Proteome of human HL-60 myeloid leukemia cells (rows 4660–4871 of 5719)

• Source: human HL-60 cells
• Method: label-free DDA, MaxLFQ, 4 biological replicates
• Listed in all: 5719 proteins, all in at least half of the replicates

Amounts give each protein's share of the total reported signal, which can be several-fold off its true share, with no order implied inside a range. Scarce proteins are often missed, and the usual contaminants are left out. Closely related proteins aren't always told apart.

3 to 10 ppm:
Gene	Accession	Protein
ABHD17A	Q96GS6	Alpha/beta hydrolase domain-containing protein 17A
AGAP2	Q99490	Arf-GAP with GTPase, ANK repeat and PH domain-containing protein 2
AIF1L	Q9BQI0	Allograft inflammatory factor 1-like
AKR1C1	Q04828	Aldo-keto reductase family 1 member C1
ALG10/ALG10B	Q5BKT4	Dol-P-Glc:Glc(2)Man(9)GlcNAc(2)-PP-Dol alpha-1,2-glucosyltransferase
ALG13	Q9NP73	UDP-N-acetylglucosamine transferase subunit ALG13
ANLN	Q9NQW6	Anillin
APBB1IP	Q7Z5R6	Amyloid beta A4 precursor protein-binding family B member 1-interacting protein
ARID4B	Q4LE39	AT-rich interactive domain-containing protein 4B
ARL2BP	Q9Y2Y0	ADP-ribosylation factor-like protein 2-binding protein
ATAD5	Q96QE3	ATPase family AAA domain-containing protein 5
ATG5	Q9H1Y0	Autophagy protein 5
ATP9B	O43861	Probable phospholipid-transporting ATPase IIB
ATPAF1	Q5TC12	ATP synthase mitochondrial F1 complex assembly factor 1
ATPAF2	Q8N5M1	ATP synthase mitochondrial F1 complex assembly factor 2
B3GALT6	Q96L58	Beta-1,3-galactosyltransferase 6
BANP	Q8N9N5	Protein BANP
BCL10	O95999	B-cell lymphoma/leukemia 10
BLOC1S4	Q9NUP1	Biogenesis of lysosome-related organelles complex 1 subunit 4
BLTP2	Q14667	Bridge-like lipid transfer protein family member 2
BNIP2	Q12982	BCL2/adenovirus E1B 19 kDa protein-interacting protein 2
BRCA1	P38398	Breast cancer type 1 susceptibility protein
BTD	P43251	Biotinidase
BUB1B	O60566	Mitotic checkpoint serine/threonine-protein kinase BUB1 beta
CACUL1	Q86Y37	CDK2-associated and cullin domain-containing protein 1
CAMK2D	Q13557	Calcium/calmodulin-dependent protein kinase type II subunit delta
CARD19	Q96LW7	Caspase recruitment domain-containing protein 19
CARNMT1	Q8N4J0	Carnosine N-methyltransferase
CASP7	P55210	Caspase-7
CBX2	Q14781	Chromobox protein homolog 2
CC2D1B	Q5T0F9	Coiled-coil and C2 domain-containing protein 1B
CD320	Q9NPF0	CD320 antigen
CDCA5	Q96FF9	Sororin
CDYL	Q9Y232	Chromodomain Y-like protein
CEP250	Q9BV73	Centrosome-associated protein CEP250
CEP41	Q9BYV8	Centrosomal protein of 41 kDa
CERS5	Q8N5B7	Ceramide synthase 5
CHAC2	Q8WUX2	Glutathione-specific gamma-glutamylcyclotransferase 2
CHMP3	Q9Y3E7	Charged multivesicular body protein 3
CNOT8	Q9UFF9	CCR4-NOT transcription complex subunit 8
CNPY4	Q8N129	Protein canopy homolog 4
COA4	Q9NYJ1	Cytochrome c oxidase assembly factor 4 homolog, mitochondrial
COL1A1	P02452	Collagen alpha-1(I) chain
CRYBG1	Q9Y4K1	Beta/gamma crystallin domain-containing protein 1
CTSL	P07711	Procathepsin L
CTU2	Q2VPK5	Cytoplasmic tRNA 2-thiolation protein 2
CWC25	Q9NXE8	Pre-mRNA-splicing factor CWC25 homolog
DCAKD	Q8WVC6	Dephospho-CoA kinase domain-containing protein
DGKA	P23743	Diacylglycerol kinase alpha
DHDDS	Q86SQ9	Dehydrodolichyl diphosphate synthase complex subunit DHDDS
DIS3L	Q8TF46	DIS3-like exonuclease 1
DNAJC17	Q9NVM6	DnaJ homolog subfamily C member 17
DOCK5	Q9H7D0	Dedicator of cytokinesis protein 5
DPH1	Q9BZG8	2-(3-amino-3-carboxypropyl)histidine synthase subunit 1
DST	Q03001	Dystonin
DUSP3	P51452	Dual specificity protein phosphatase 3
E2F4	Q16254	Transcription factor E2F4
ECSIT	Q9BQ95	Evolutionarily conserved signaling intermediate in Toll pathway, mitochondrial
EDEM1	Q92611	ER degradation-enhancing alpha-mannosidase-like protein 1
EEF1A2	Q05639	Elongation factor 1-alpha 2
EHBP1L1	Q8N3D4	EH domain-binding protein 1-like protein 1
EP300	Q09472	Histone acetyltransferase p300
ERCC1	P07992	DNA excision repair protein ERCC-1
ESCO2	Q56NI9	N-acetyltransferase ESCO2
F5GX68	F5GX68	
F8A1	P23610	40-kDa huntingtin-associated protein
FAM118B	Q9BPY3	Protein FAM118B
FBN2	P35556	Fibrillin-2
FBXL6	Q8N531	F-box/LRR-repeat protein 6
FCF1	Q9Y324	rRNA-processing protein FCF1 homolog
FDX2	Q6P4F2	Ferredoxin-2, mitochondrial
FIGNL1	Q6PIW4	Fidgetin-like protein 1
FNDC3A	Q9Y2H6	Fibronectin type-III domain-containing protein 3A
FOXK2	Q01167	Forkhead box protein K2
FRY	Q5TBA9	Protein furry homolog
GABARAP	O95166	Gamma-aminobutyric acid receptor-associated protein
GALNT6	Q8NCL4	Polypeptide N-acetylgalactosaminyltransferase 6
GALT	P07902	Galactose-1-phosphate uridylyltransferase
GBP4	Q96PP9	Guanylate-binding protein 4
GEMIN8	Q9NWZ8	Gem-associated protein 8
GGPS1	O95749	Geranylgeranyl pyrophosphate synthase
GINS1	Q14691	DNA replication complex GINS protein PSF1
GINS2	Q9Y248	DNA replication complex GINS protein PSF2
GNA11	P29992	Guanine nucleotide-binding protein subunit alpha-11
GOLM2	Q6P4E1	Protein GOLM2
GON7	Q9BXV9	EKC/KEOPS complex subunit GON7
GRB10	Q13322	Growth factor receptor-bound protein 10
HDDC3	Q8N4P3	Guanosine-3',5'-bis(diphosphate) 3'-pyrophosphohydrolase MESH1
HEATR6	Q6AI08	HEAT repeat-containing protein 6
HERC1	Q15751	Probable E3 ubiquitin-protein ligase HERC1
HMMR	O75330	Hyaluronan mediated motility receptor
HS1BP3	Q53T59	HCLS1-binding protein 3
HSCB	Q8IWL3	Iron-sulfur cluster co-chaperone protein HscB
IL16	Q14005	Pro-interleukin-16
JAK3	P52333	Tyrosine-protein kinase JAK3
KDM2B	Q8NHM5	Lysine-specific demethylase 2B
KIAA0930	Q6ICG6	Uncharacterized protein KIAA0930
KIN	O60870	DNA/RNA-binding protein KIN17
KLF16	Q9BXK1	Krueppel-like factor 16
LAMTOR4	Q0VGL1	Ragulator complex protein LAMTOR4
LENG8	Q96PV6	Leukocyte receptor cluster member 8
LIX1L	Q8IVB5	LIX1-like protein
LONP2	Q86WA8	Lon protease homolog 2, peroxisomal
LRRC57	Q8N9N7	Leucine-rich repeat-containing protein 57
MAP4K2	Q12851	Mitogen-activated protein kinase kinase kinase kinase 2
MAP4K5	Q9Y4K4	Mitogen-activated protein kinase kinase kinase kinase 5
MAU2	Q9Y6X3	MAU2 chromatid cohesion factor homolog
MCEMP1	Q8IX19	Mast cell-expressed membrane protein 1
MEAF6	Q9HAF1	Chromatin modification-related protein MEAF6
MED18	Q9BUE0	Mediator of RNA polymerase II transcription subunit 18
MED29	Q9NX70	Mediator of RNA polymerase II transcription subunit 29
MEF2D	Q14814	Myocyte-specific enhancer factor 2D
Mgu	P10746	Uroporphyrinogen-III synthase
MIS12	Q9H081	Protein MIS12 homolog
MON1B	Q7L1V2	Vacuolar fusion protein MON1 homolog B
MPC2	O95563	Mitochondrial pyruvate carrier 2
MPRIP	Q6WCQ1	Myosin phosphatase Rho-interacting protein
MSMO1	Q15800	Methylsterol monooxygenase 1
MTMR14	Q8NCE2	Phosphatidylinositol-3,5-bisphosphate 3-phosphatase MTMR14
MX2	P20592	Interferon-induced GTP-binding protein Mx2
NAA30	Q147X3	N-alpha-acetyltransferase 30
NAAA	Q02083	N-acylethanolamine-hydrolyzing acid amidase
NCK1	P16333	SH2/SH3 adapter protein NCK1
NCK2	O43639	Cytoplasmic protein NCK2
NEDD1	Q8NHV4	Protein NEDD1
NFIC	P08651	Nuclear factor 1 C-type
NOTCH2	Q04721	Neurogenic locus notch homolog protein 2
NR3C1	P04150	Glucocorticoid receptor
NSMAF	Q92636	Protein FAN
NSUN6	Q8TEA1	tRNA (cytosine(72)-C(5))-methyltransferase NSUN6
PARG	Q86W56	Poly(ADP-ribose) glycohydrolase
PDLIM2	Q96JY6	PDZ and LIM domain protein 2
PGS1	Q32NB8	CDP-diacylglycerol--glycerol-3-phosphate 3-phosphatidyltransferase, mitochondrial
PI4K2A	Q9BTU6	Phosphatidylinositol 4-kinase type 2-alpha
PIR	O00625	Pirin
PLPPR3	Q6T4P5	Phospholipid phosphatase-related protein type 3
PNPLA2	Q96AD5	Patatin-like phospholipase domain-containing protein 2
POLR3F	Q9H1D9	DNA-directed RNA polymerase III subunit RPC6
PRKAR1B	P31321	cAMP-dependent protein kinase type I-beta regulatory subunit
PRUNE1	Q86TP1	Exopolyphosphatase PRUNE1
PRXL2B	Q8TBF2	Prostamide/prostaglandin F synthase
PSMG4	Q5JS54	Proteasome assembly chaperone 4
PUS10	Q3MIT2	tRNA pseudouridine synthase Pus10
RABGEF1	Q9UJ41	Rab5 GDP/GTP exchange factor
RAD51AP1	Q96B01	RAD51-associated protein 1
RECQL4	O94761	ATP-dependent DNA helicase Q4
RELCH	Q9P260	RAB11-binding protein RELCH
RIOX1	Q9H6W3	Ribosomal oxygenase 1
RPL37	P61927	Large ribosomal subunit protein eL37
RPP38	P78345	Ribonuclease P protein subunit p38
RRP36	Q96EU6	Ribosomal RNA processing protein 36 homolog
RSL24D1	Q9UHA3	Probable ribosome biogenesis protein RLP24
SAMD1	Q6SPF0	Sterile alpha motif domain-containing protein 1
SATB2	Q9UPW6	DNA-binding protein SATB2
SDHAF2	Q9NX18	Succinate dehydrogenase assembly factor 2, mitochondrial
SDR39U1	Q9NRG7	Epimerase family protein SDR39U1
SERINC3	Q13530	Serine incorporator 3
SINHCAF	Q9NP50	SIN3-HDAC complex-associated factor
SIRT1	Q96EB6	NAD-dependent protein deacetylase sirtuin-1
SLC12A9	Q9BXP2	Solute carrier family 12 member 9
SLC16A7	O60669	Monocarboxylate transporter 2
SLC2A3/SLC2A14	P11169	Solute carrier family 2, facilitated glucose transporter member 3
SLC39A8	Q9C0K1	Metal cation symporter ZIP8
SMYD2	Q9NRG4	N-lysine methyltransferase SMYD2
SNX30	Q5VWJ9	Sorting nexin-30
SNX8	Q9Y5X2	Sorting nexin-8
SPTB	P11277	Spectrin beta chain, erythrocytic
SRFBP1	Q8NEF9	Serum response factor-binding protein 1
SRPK2	P78362	SRSF protein kinase 2
SS18L1	O75177	Calcium-responsive transactivator
SSBP3	Q9BWW4	Single-stranded DNA-binding protein 3
ST7	Q9NRC1	Suppressor of tumorigenicity 7 protein
STAM2	O75886	Signal transducing adapter molecule 2
STRIP1	Q5VSL9	Striatin-interacting protein 1
TAOK1	Q7L7X3	Serine/threonine-protein kinase TAO1
TGFBRAP1	Q8WUH2	Transforming growth factor-beta receptor-associated protein 1
THBS4	P35443	Thrombospondin-4
THEM4	Q5T1C6	Acyl-coenzyme A thioesterase THEM4
THTPA	Q9BU02	Thiamine-triphosphatase
TIMM10B	Q9Y5J6	Mitochondrial import inner membrane translocase subunit Tim10 B
TLK1	Q9UKI8	Serine/threonine-protein kinase tousled-like 1
TMEM164	Q5U3C3	Transmembrane protein 164
TMEM167A	Q8TBQ9	Protein kish-A
TMEM222	Q9H0R3	Transmembrane protein 222
TNKS1BP1	Q9C0C2	182 kDa tankyrase-1-binding protein
TRAPPC2L	Q9UL33	Trafficking protein particle complex subunit 2-like protein
TREX1	Q9NSU2	Three-prime repair exonuclease 1
TRIM13	O60858	E3 ubiquitin-protein ligase TRIM13
TRMT10A	Q8TBZ6	tRNA methyltransferase 10 homolog A
TRMT13	Q9NUP7	tRNA:m(4)X modification enzyme TRM13 homolog
TSEN2	Q8NCE0	tRNA-splicing endonuclease subunit Sen2
TTC33	Q6PID6	Tetratricopeptide repeat protein 33
TXNDC15	Q96J42	Thioredoxin domain-containing protein 15
TYSND1	Q2T9J0	Peroxisomal leader peptide-processing protease
UBE2L6	O14933	Ubiquitin/ISG15-conjugating enzyme E2 L6
UBIAD1	Q9Y5Z9	UbiA prenyltransferase domain-containing protein 1
UBP1	Q9NZI7	Upstream-binding protein 1
VLDLR	P98155	Very low-density lipoprotein receptor
VPS26C	O14972	Vacuolar protein sorting-associated protein 26C
VPS37B	Q9H9H4	Vacuolar protein sorting-associated protein 37B
VTI1A	Q96AJ9	Vesicle transport through interaction with t-SNAREs homolog 1A
WASF2	Q9Y6W5	Actin-binding protein WASF2
WASH3P/WASH2P/WASHC1	C4AMC7	Putative WAS protein family homolog 3
WASHC3	Q9Y3C0	WASH complex subunit 3
WBP4	O75554	WW domain-binding protein 4
WDR7	Q9Y4E6	WD repeat-containing protein 7
WDR73	Q6P4I2	Integrator complex assembly factor WDR73
WDR83	Q9BRX9	WD repeat domain-containing protein 83
WEE1	P30291	Wee1-like protein kinase
YIF1B	Q5BJH7	Protein YIF1B
ZC3H7B	Q9UGR2	Zinc finger CCCH domain-containing protein 7B
ZNF384	Q8TF68	Zinc finger protein 384